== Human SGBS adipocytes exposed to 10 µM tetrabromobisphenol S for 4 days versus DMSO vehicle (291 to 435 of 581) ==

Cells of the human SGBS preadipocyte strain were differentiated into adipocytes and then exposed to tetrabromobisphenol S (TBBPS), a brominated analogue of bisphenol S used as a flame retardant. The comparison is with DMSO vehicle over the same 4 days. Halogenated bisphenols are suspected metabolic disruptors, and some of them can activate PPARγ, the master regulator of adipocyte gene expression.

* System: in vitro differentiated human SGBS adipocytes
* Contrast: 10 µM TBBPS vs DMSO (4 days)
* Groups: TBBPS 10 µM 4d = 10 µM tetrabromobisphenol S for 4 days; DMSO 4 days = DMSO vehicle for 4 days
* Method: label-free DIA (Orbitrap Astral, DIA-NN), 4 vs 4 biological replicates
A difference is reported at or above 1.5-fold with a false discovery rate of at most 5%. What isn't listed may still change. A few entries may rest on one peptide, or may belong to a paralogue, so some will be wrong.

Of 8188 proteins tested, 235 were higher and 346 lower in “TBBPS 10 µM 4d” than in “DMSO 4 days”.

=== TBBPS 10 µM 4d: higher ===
{"Gene": "BNIP3", "Accession": "Q12983", "Name": "BCL2/adenovirus E1B 19 kDa protein-interacting protein 3", "Fold change": "1.8x", "Replicates agreeing": "4/4"}
{"Gene": "C9orf72", "Accession": "Q96LT7", "Name": "Guanine nucleotide exchange factor C9orf72", "Fold change": "1.7x", "Replicates agreeing": "4/4"}
{"Gene": "PEX3", "Accession": "P56589", "Name": "Peroxisomal biogenesis factor 3", "Fold change": "1.7x", "Replicates agreeing": "4/4"}
{"Gene": "HMGCS1", "Accession": "Q01581", "Name": "Hydroxymethylglutaryl-CoA synthase, cytoplasmic", "Fold change": "1.7x", "Replicates agreeing": "4/4"}
{"Gene": "STK17B", "Accession": "O94768", "Name": "Serine/threonine-protein kinase 17B", "Fold change": "1.7x", "Replicates agreeing": "4/4"}
{"Gene": "HLTF", "Accession": "Q14527", "Name": "Helicase-like transcription factor", "Fold change": "1.7x", "Replicates agreeing": "4/4"}
{"Gene": "FLVCR1", "Accession": "Q9Y5Y0", "Name": "Choline/ethanolamine transporter FLVCR1", "Fold change": "1.7x", "Replicates agreeing": "4/4"}
{"Gene": "NT5DC3", "Accession": "Q86UY8", "Name": "5'-nucleotidase domain-containing protein 3", "Fold change": "1.7x", "Replicates agreeing": "4/4"}
{"Gene": "STBD1", "Accession": "O95210", "Name": "Starch-binding domain-containing protein 1", "Fold change": "1.7x", "Replicates agreeing": "4/4"}
{"Gene": "RPS28", "Accession": "P62857", "Name": "Small ribosomal subunit protein eS28", "Fold change": "1.7x", "Replicates agreeing": "4/4"}
{"Gene": "NCOA4", "Accession": "Q13772", "Name": "Nuclear receptor coactivator 4", "Fold change": "1.7x", "Replicates agreeing": "4/4"}
{"Gene": "LRP5", "Accession": "O75197", "Name": "Low-density lipoprotein receptor-related protein 5", "Fold change": "1.7x", "Replicates agreeing": "4/4"}
{"Gene": "ITGA6", "Accession": "P23229", "Name": "Integrin alpha-6", "Fold change": "1.7x", "Replicates agreeing": "4/4"}
{"Gene": "FBXO9", "Accession": "Q9UK97", "Name": "F-box only protein 9", "Fold change": "1.7x", "Replicates agreeing": "4/4"}
{"Gene": "EFNB1", "Accession": "P98172", "Name": "Ephrin-B1", "Fold change": "1.7x", "Replicates agreeing": "4/4"}
{"Gene": "ELMOD3", "Accession": "Q96FG2", "Name": "ELMO domain-containing protein 3", "Fold change": "1.7x", "Replicates agreeing": "4/4"}
{"Gene": "DHX34", "Accession": "Q14147", "Name": "Probable ATP-dependent RNA helicase DHX34", "Fold change": "1.7x", "Replicates agreeing": "4/4"}
{"Gene": "TRMT2B", "Accession": "Q96GJ1", "Name": "tRNA (uracil-5-)-methyltransferase homolog B", "Fold change": "1.7x", "Replicates agreeing": "4/4"}
{"Gene": "BLTP3A", "Accession": "Q6BDS2", "Name": "Bridge-like lipid transfer protein family member 3A", "Fold change": "1.7x", "Replicates agreeing": "4/4"}
{"Gene": "PLTP", "Accession": "P55058", "Name": "Phospholipid transfer protein", "Fold change": "1.7x", "Replicates agreeing": "4/4"}
{"Gene": "AK2", "Accession": "P54819", "Name": "Adenylate kinase 2, mitochondrial", "Fold change": "1.7x", "Replicates agreeing": "4/4"}
{"Gene": "UBXN1", "Accession": "Q04323", "Name": "UBX domain-containing protein 1", "Fold change": "1.7x", "Replicates agreeing": "4/4"}
{"Gene": "TM7SF2", "Accession": "O76062", "Name": "Delta(14)-sterol reductase TM7SF2", "Fold change": "1.7x", "Replicates agreeing": "4/4"}
{"Gene": "HTD2", "Accession": "P86397", "Name": "Hydroxyacyl-thioester dehydratase type 2, mitochondrial", "Fold change": "1.7x", "Replicates agreeing": "4/4"}
{"Gene": "NIT1", "Accession": "Q86X76", "Name": "Deaminated glutathione amidase", "Fold change": "1.7x", "Replicates agreeing": "4/4"}
{"Gene": "NOCT", "Accession": "Q9UK39", "Name": "Nocturnin", "Fold change": "1.7x", "Replicates agreeing": "4/4"}
{"Gene": "MED6", "Accession": "O75586", "Name": "Mediator of RNA polymerase II transcription subunit 6", "Fold change": "1.7x", "Replicates agreeing": "4/4"}
{"Gene": "SLC19A1", "Accession": "P41440", "Name": "Reduced folate transporter", "Fold change": "1.7x", "Replicates agreeing": "4/4"}
{"Gene": "TACC2", "Accession": "O95359", "Name": "Transforming acidic coiled-coil-containing protein 2", "Fold change": "1.7x", "Replicates agreeing": "4/4"}
{"Gene": "PPIA", "Accession": "P62937", "Name": "Peptidyl-prolyl cis-trans isomerase A", "Fold change": "1.7x", "Replicates agreeing": "4/4"}
{"Gene": "CYB5D2", "Accession": "Q8WUJ1", "Name": "Neuferricin", "Fold change": "1.7x", "Replicates agreeing": "4/4"}
{"Gene": "ATG12", "Accession": "O94817", "Name": "Ubiquitin-like protein ATG12", "Fold change": "1.7x", "Replicates agreeing": "4/4"}
{"Gene": "PEX1", "Accession": "O43933", "Name": "Peroxisomal ATPase PEX1", "Fold change": "1.7x", "Replicates agreeing": "4/4"}
{"Gene": "PDE3B", "Accession": "Q13370", "Name": "cGMP-inhibited 3',5'-cyclic phosphodiesterase 3B", "Fold change": "1.7x", "Replicates agreeing": "4/4"}
{"Gene": "THYN1", "Accession": "Q9P016", "Name": "Thymocyte nuclear protein 1", "Fold change": "1.6x", "Replicates agreeing": "4/4"}
{"Gene": "IAH1", "Accession": "Q2TAA2", "Name": "Isoamyl acetate-hydrolyzing esterase 1 homolog", "Fold change": "1.6x", "Replicates agreeing": "4/4"}
{"Gene": "F11R", "Accession": "Q9Y624", "Name": "Junctional adhesion molecule A", "Fold change": "1.6x", "Replicates agreeing": "4/4"}
{"Gene": "RPL37", "Accession": "P61927", "Name": "Large ribosomal subunit protein eL37", "Fold change": "1.6x", "Replicates agreeing": "4/4"}
{"Gene": "PIK3CA", "Accession": "P42336", "Name": "Phosphatidylinositol 4,5-bisphosphate 3-kinase catalytic subunit alpha isoform", "Fold change": "1.6x", "Replicates agreeing": "4/4"}
{"Gene": "ABHD3", "Accession": "Q8WU67", "Name": "Phospholipase ABHD3", "Fold change": "1.6x", "Replicates agreeing": "4/4"}
{"Gene": "KCNB1", "Accession": "Q14721", "Name": "Potassium voltage-gated channel subfamily B member 1", "Fold change": "1.6x", "Replicates agreeing": "4/4"}
{"Gene": "TSKU", "Accession": "Q8WUA8", "Name": "Tsukushi", "Fold change": "1.6x", "Replicates agreeing": "4/4"}
{"Gene": "AP3S2", "Accession": "P59780", "Name": "AP-3 complex subunit sigma-2", "Fold change": "1.6x", "Replicates agreeing": "4/4"}
{"Gene": "GPR180", "Accession": "Q86V85", "Name": "Integral membrane protein GPR180", "Fold change": "1.6x", "Replicates agreeing": "4/4"}
{"Gene": "ALAS1", "Accession": "P13196", "Name": "5-aminolevulinate synthase, non-specific, mitochondrial", "Fold change": "1.6x", "Replicates agreeing": "4/4"}
{"Gene": "DPYSL4", "Accession": "O14531", "Name": "Dihydropyrimidinase-related protein 4", "Fold change": "1.6x", "Replicates agreeing": "4/4"}
{"Gene": "TXNDC16", "Accession": "Q9P2K2", "Name": "Thioredoxin domain-containing protein 16", "Fold change": "1.6x", "Replicates agreeing": "4/4"}
{"Gene": "DOCK11", "Accession": "Q5JSL3", "Name": "Dedicator of cytokinesis protein 11", "Fold change": "1.6x", "Replicates agreeing": "4/4"}
{"Gene": "TANC2", "Accession": "Q9HCD6", "Name": "Protein TANC2", "Fold change": "1.6x", "Replicates agreeing": "4/4"}
{"Gene": "LACTB2", "Accession": "Q53H82", "Name": "Endoribonuclease LACTB2", "Fold change": "1.6x", "Replicates agreeing": "4/4"}
{"Gene": "MRPL49", "Accession": "Q13405", "Name": "Large ribosomal subunit protein mL49", "Fold change": "1.6x", "Replicates agreeing": "4/4"}
{"Gene": "PEX26", "Accession": "Q7Z412", "Name": "Peroxisome assembly protein 26", "Fold change": "1.6x", "Replicates agreeing": "4/4"}
{"Gene": "LYSMD1", "Accession": "Q96S90", "Name": "LysM and putative peptidoglycan-binding domain-containing protein 1", "Fold change": "1.6x", "Replicates agreeing": "4/4"}
{"Gene": "CYP51A1", "Accession": "Q16850", "Name": "Lanosterol 14-alpha demethylase", "Fold change": "1.6x", "Replicates agreeing": "4/4"}
{"Gene": "SH3PXD2A", "Accession": "Q5TCZ1", "Name": "SH3 and PX domain-containing protein 2A", "Fold change": "1.6x", "Replicates agreeing": "4/4"}
{"Gene": "AVEN", "Accession": "Q9NQS1", "Name": "Cell death regulator Aven", "Fold change": "1.6x", "Replicates agreeing": "4/4"}
{"Gene": "PREX1", "Accession": "Q8TCU6", "Name": "Phosphatidylinositol 3,4,5-trisphosphate-dependent Rac exchanger 1 protein", "Fold change": "1.6x", "Replicates agreeing": "4/4"}
{"Gene": "RETSAT", "Accession": "Q6NUM9", "Name": "All-trans-retinol 13,14-reductase", "Fold change": "1.6x", "Replicates agreeing": "4/4"}
{"Gene": "TMEM131L", "Accession": "A2VDJ0", "Name": "Transmembrane protein 131-like", "Fold change": "1.6x", "Replicates agreeing": "4/4"}
{"Gene": "PRDX5", "Accession": "P30044", "Name": "Peroxiredoxin-5, mitochondrial", "Fold change": "1.6x", "Replicates agreeing": "4/4"}
{"Gene": "POLR2K", "Accession": "P53803", "Name": "DNA-directed RNA polymerases I, II, and III subunit RPABC4", "Fold change": "1.6x", "Replicates agreeing": "4/4"}
{"Gene": "BCL2", "Accession": "P10415", "Name": "Apoptosis regulator Bcl-2", "Fold change": "1.6x", "Replicates agreeing": "4/4"}
{"Gene": "BRF1", "Accession": "Q92994", "Name": "Transcription factor IIIB 90 kDa subunit", "Fold change": "1.6x", "Replicates agreeing": "4/4"}
{"Gene": "PRKAR2B", "Accession": "P31323", "Name": "cAMP-dependent protein kinase type II-beta regulatory subunit", "Fold change": "1.6x", "Replicates agreeing": "4/4"}
{"Gene": "HOMER1", "Accession": "Q86YM7", "Name": "Homer protein homolog 1", "Fold change": "1.6x", "Replicates agreeing": "4/4"}
{"Gene": "MYEF2", "Accession": "Q9P2K5", "Name": "Myelin expression factor 2", "Fold change": "1.6x", "Replicates agreeing": "4/4"}
{"Gene": "COA7", "Accession": "Q96BR5", "Name": "Cytochrome c oxidase assembly factor 7", "Fold change": "1.6x", "Replicates agreeing": "4/4"}
{"Gene": "CDK5RAP1", "Accession": "Q96SZ6", "Name": "Mitochondrial tRNA methylthiotransferase CDK5RAP1", "Fold change": "1.6x", "Replicates agreeing": "4/4"}
{"Gene": "CETN2", "Accession": "P41208", "Name": "Centrin-2", "Fold change": "1.6x", "Replicates agreeing": "4/4"}
{"Gene": "MAPK11", "Accession": "Q15759", "Name": "Mitogen-activated protein kinase 11", "Fold change": "1.6x", "Replicates agreeing": "4/4"}
{"Gene": "ETNK1", "Accession": "Q9HBU6", "Name": "Ethanolamine kinase 1", "Fold change": "1.6x", "Replicates agreeing": "4/4"}
{"Gene": "PLA2R1", "Accession": "Q13018", "Name": "Secretory phospholipase A2 receptor", "Fold change": "1.6x", "Replicates agreeing": "4/4"}
{"Gene": "ENTPD5", "Accession": "O75356", "Name": "Nucleoside diphosphate phosphatase ENTPD5", "Fold change": "1.6x", "Replicates agreeing": "4/4"}

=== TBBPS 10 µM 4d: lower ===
{"Gene": "ARHGEF17", "Accession": "Q96PE2", "Protein": "Rho guanine nucleotide exchange factor 17", "Fold change": "1.9x", "Replicates agreeing": "4/4"}
{"Gene": "SHROOM1", "Accession": "Q2M3G4", "Protein": "Protein Shroom1", "Fold change": "1.9x", "Replicates agreeing": "4/4"}
{"Gene": "LPAR1", "Accession": "Q92633", "Protein": "Lysophosphatidic acid receptor 1", "Fold change": "1.9x", "Replicates agreeing": "4/4"}
{"Gene": "DCN", "Accession": "P07585", "Protein": "Decorin", "Fold change": "1.9x", "Replicates agreeing": "4/4"}
{"Gene": "RAB5IF", "Accession": "Q9BUV8", "Protein": "GEL complex subunit OPTI", "Fold change": "1.9x", "Replicates agreeing": "4/4"}
{"Gene": "KCT2", "Accession": "Q8NC54", "Protein": "Keratinocyte-associated transmembrane protein 2", "Fold change": "1.9x", "Replicates agreeing": "4/4"}
{"Gene": "DUSP14", "Accession": "O95147", "Protein": "Dual specificity protein phosphatase 14", "Fold change": "1.8x", "Replicates agreeing": "4/4"}
{"Gene": "TMEM256", "Accession": "Q8N2U0", "Protein": "Transmembrane protein 256", "Fold change": "1.8x", "Replicates agreeing": "4/4"}
{"Gene": "THY1", "Accession": "P04216", "Protein": "Thy-1 membrane glycoprotein", "Fold change": "1.8x", "Replicates agreeing": "4/4"}
{"Gene": "DSE", "Accession": "Q9UL01", "Protein": "Dermatan-sulfate epimerase", "Fold change": "1.8x", "Replicates agreeing": "4/4"}
{"Gene": "HDGFL2", "Accession": "Q7Z4V5", "Protein": "Hepatoma-derived growth factor-related protein 2", "Fold change": "1.8x", "Replicates agreeing": "4/4"}
{"Gene": "PRSS23", "Accession": "O95084", "Protein": "Serine protease 23", "Fold change": "1.8x", "Replicates agreeing": "4/4"}
{"Gene": "TNFSF8", "Accession": "P32971", "Protein": "Tumor necrosis factor ligand superfamily member 8", "Fold change": "1.8x", "Replicates agreeing": "4/4"}
{"Gene": "LRRC17", "Accession": "Q8N6Y2", "Protein": "Leucine-rich repeat-containing protein 17", "Fold change": "1.8x", "Replicates agreeing": "4/4"}
{"Gene": "TMED1", "Accession": "Q13445", "Protein": "Transmembrane emp24 domain-containing protein 1", "Fold change": "1.8x", "Replicates agreeing": "4/4"}
{"Gene": "MAP3K5", "Accession": "Q99683", "Protein": "Mitogen-activated protein kinase kinase kinase 5", "Fold change": "1.8x", "Replicates agreeing": "4/4"}
{"Gene": "AADAT", "Accession": "Q8N5Z0", "Protein": "Kynurenine/alpha-aminoadipate aminotransferase, mitochondrial", "Fold change": "1.8x", "Replicates agreeing": "4/4"}
{"Gene": "CD58", "Accession": "P19256", "Protein": "Lymphocyte function-associated antigen 3", "Fold change": "1.8x", "Replicates agreeing": "4/4"}
{"Gene": "UBE2R2", "Accession": "Q712K3", "Protein": "Ubiquitin-conjugating enzyme E2 R2", "Fold change": "1.8x", "Replicates agreeing": "4/4"}
{"Gene": "PHLDB1", "Accession": "Q86UU1", "Protein": "Pleckstrin homology-like domain family B member 1", "Fold change": "1.8x", "Replicates agreeing": "4/4"}
{"Gene": "HMGN1", "Accession": "P05114", "Protein": "Non-histone chromosomal protein HMG-14", "Fold change": "1.8x", "Replicates agreeing": "4/4"}
{"Gene": "MAN1A1", "Accession": "P33908", "Protein": "Mannosyl-oligosaccharide 1,2-alpha-mannosidase IA", "Fold change": "1.8x", "Replicates agreeing": "4/4"}
{"Gene": "LAMA2", "Accession": "P24043", "Protein": "Laminin subunit alpha-2", "Fold change": "1.8x", "Replicates agreeing": "4/4"}
{"Gene": "H1-5", "Accession": "P16401", "Protein": "Histone H1.5", "Fold change": "1.8x", "Replicates agreeing": "4/4"}
{"Gene": "RRM1", "Accession": "P23921", "Protein": "Ribonucleoside-diphosphate reductase large subunit", "Fold change": "1.8x", "Replicates agreeing": "4/4"}
{"Gene": "PITHD1", "Accession": "Q9GZP4", "Protein": "PITH domain-containing protein 1", "Fold change": "1.8x", "Replicates agreeing": "4/4"}
{"Gene": "PPP1R18", "Accession": "Q6NYC8", "Protein": "Phostensin", "Fold change": "1.8x", "Replicates agreeing": "4/4"}
{"Gene": "RECK", "Accession": "O95980", "Protein": "Reversion-inducing cysteine-rich protein with Kazal motifs", "Fold change": "1.8x", "Replicates agreeing": "4/4"}
{"Gene": "RAB31", "Accession": "Q13636", "Protein": "Ras-related protein Rab-31", "Fold change": "1.8x", "Replicates agreeing": "4/4"}
{"Gene": "H2BC11/H2BC21", "Accession": "P06899", "Protein": "Histone H2B type 1-J", "Fold change": "1.8x", "Replicates agreeing": "4/4"}
{"Gene": "CALR", "Accession": "P27797", "Protein": "Calreticulin", "Fold change": "1.8x", "Replicates agreeing": "4/4"}
{"Gene": "ADAMTSL4", "Accession": "Q6UY14", "Protein": "ADAMTS-like protein 4", "Fold change": "1.8x", "Replicates agreeing": "4/4"}
{"Gene": "TMEM119", "Accession": "Q4V9L6", "Protein": "Transmembrane protein 119", "Fold change": "1.8x", "Replicates agreeing": "4/4"}
{"Gene": "IRAK3", "Accession": "Q9Y616", "Protein": "Interleukin-1 receptor-associated kinase 3", "Fold change": "1.7x", "Replicates agreeing": "4/4"}
{"Gene": "NPR2", "Accession": "P20594", "Protein": "Atrial natriuretic peptide receptor 2", "Fold change": "1.7x", "Replicates agreeing": "4/4"}
{"Gene": "DOK1", "Accession": "Q99704", "Protein": "Docking protein 1", "Fold change": "1.7x", "Replicates agreeing": "4/4"}
{"Gene": "H1-4", "Accession": "P10412", "Protein": "Histone H1.4", "Fold change": "1.7x", "Replicates agreeing": "4/4"}
{"Gene": "ITGA3", "Accession": "P26006", "Protein": "Integrin alpha-3", "Fold change": "1.7x", "Replicates agreeing": "4/4"}
{"Gene": "DMAC1", "Accession": "Q96GE9", "Protein": "Distal membrane-arm assembly complex protein 1", "Fold change": "1.7x", "Replicates agreeing": "4/4"}
{"Gene": "PLIN3", "Accession": "O60664", "Protein": "Perilipin-3", "Fold change": "1.7x", "Replicates agreeing": "4/4"}
{"Gene": "TNFAIP2", "Accession": "Q03169", "Protein": "Tumor necrosis factor alpha-induced protein 2", "Fold change": "1.7x", "Replicates agreeing": "4/4"}
{"Gene": "AGRN", "Accession": "O00468", "Protein": "Agrin", "Fold change": "1.7x", "Replicates agreeing": "4/4"}
{"Gene": "SLC2A1", "Accession": "P11166", "Protein": "Solute carrier family 2, facilitated glucose transporter member 1", "Fold change": "1.7x", "Replicates agreeing": "4/4"}
{"Gene": "CD81", "Accession": "P60033", "Protein": "CD81 antigen", "Fold change": "1.7x", "Replicates agreeing": "4/4"}
{"Gene": "SNRPE", "Accession": "P62304", "Protein": "Small nuclear ribonucleoprotein E", "Fold change": "1.7x", "Replicates agreeing": "4/4"}
{"Gene": "ARHGEF10", "Accession": "O15013", "Protein": "Rho guanine nucleotide exchange factor 10", "Fold change": "1.7x", "Replicates agreeing": "4/4"}
{"Gene": "MCM7", "Accession": "P33993", "Protein": "DNA replication licensing factor MCM7", "Fold change": "1.7x", "Replicates agreeing": "4/4"}
{"Gene": "MFGE8", "Accession": "Q08431", "Protein": "Lactadherin", "Fold change": "1.7x", "Replicates agreeing": "4/4"}
{"Gene": "COL8A1", "Accession": "P27658", "Protein": "Collagen alpha-1(VIII) chain", "Fold change": "1.7x", "Replicates agreeing": "4/4"}
{"Gene": "MT-CO3", "Accession": "P00414", "Protein": "Cytochrome c oxidase subunit 3", "Fold change": "1.7x", "Replicates agreeing": "4/4"}
{"Gene": "TNC", "Accession": "P24821", "Protein": "Tenascin", "Fold change": "1.7x", "Replicates agreeing": "4/4"}
{"Gene": "CRIP2", "Accession": "P52943", "Protein": "Cysteine-rich protein 2", "Fold change": "1.7x", "Replicates agreeing": "4/4"}
{"Gene": "CTSB", "Accession": "P07858", "Protein": "Cathepsin B", "Fold change": "1.7x", "Replicates agreeing": "4/4"}
{"Gene": "PUM3", "Accession": "Q15397", "Protein": "Pumilio homolog 3", "Fold change": "1.7x", "Replicates agreeing": "4/4"}
{"Gene": "COL6A2", "Accession": "P12110", "Protein": "Collagen alpha-2(VI) chain", "Fold change": "1.7x", "Replicates agreeing": "4/4"}
{"Gene": "BCL2L13", "Accession": "Q9BXK5", "Protein": "Bcl-2-like protein 13", "Fold change": "1.7x", "Replicates agreeing": "4/4"}
{"Gene": "SERPINE1", "Accession": "P05121", "Protein": "Plasminogen activator inhibitor 1", "Fold change": "1.7x", "Replicates agreeing": "4/4"}
{"Gene": "DNASE1L1", "Accession": "P49184", "Protein": "Deoxyribonuclease-1-like 1", "Fold change": "1.7x", "Replicates agreeing": "4/4"}
{"Gene": "TMED3", "Accession": "Q9Y3Q3", "Protein": "Transmembrane emp24 domain-containing protein 3", "Fold change": "1.7x", "Replicates agreeing": "4/4"}
{"Gene": "MYADM", "Accession": "Q96S97", "Protein": "Myeloid-associated differentiation marker", "Fold change": "1.7x", "Replicates agreeing": "4/4"}
{"Gene": "HTRA1", "Accession": "Q92743", "Protein": "Serine protease HTRA1", "Fold change": "1.7x", "Replicates agreeing": "4/4"}
{"Gene": "HIP1", "Accession": "O00291", "Protein": "Huntingtin-interacting protein 1", "Fold change": "1.7x", "Replicates agreeing": "4/4"}
{"Gene": "DLC1", "Accession": "Q96QB1", "Protein": "Rho GTPase-activating protein 7", "Fold change": "1.7x", "Replicates agreeing": "4/4"}
{"Gene": "NDUFA4L2", "Accession": "Q9NRX3", "Protein": "NADH dehydrogenase [ubiquinone] 1 alpha subcomplex subunit 4-like 2", "Fold change": "1.7x", "Replicates agreeing": "4/4"}
{"Gene": "CTHRC1", "Accession": "Q96CG8", "Protein": "Collagen triple helix repeat-containing protein 1", "Fold change": "1.7x", "Replicates agreeing": "4/4"}
{"Gene": "HSPG2", "Accession": "P98160", "Protein": "Basement membrane-specific heparan sulfate proteoglycan core protein", "Fold change": "1.7x", "Replicates agreeing": "4/4"}
{"Gene": "GPC1", "Accession": "P35052", "Protein": "Glypican-1", "Fold change": "1.7x", "Replicates agreeing": "4/4"}
{"Gene": "NDRG3", "Accession": "Q9UGV2", "Protein": "Protein NDRG3", "Fold change": "1.7x", "Replicates agreeing": "4/4"}
{"Gene": "TOM1", "Accession": "O60784", "Protein": "Target of Myb1 membrane trafficking protein", "Fold change": "1.7x", "Replicates agreeing": "4/4"}
{"Gene": "GIPC1", "Accession": "O14908", "Protein": "PDZ domain-containing protein GIPC1", "Fold change": "1.7x", "Replicates agreeing": "4/4"}
{"Gene": "SIDT2", "Accession": "Q8NBJ9", "Protein": "SID1 transmembrane family member 2", "Fold change": "1.7x", "Replicates agreeing": "4/4"}
{"Gene": "TUBB", "Accession": "P07437", "Protein": "Tubulin beta chain", "Fold change": "1.7x", "Replicates agreeing": "4/4"}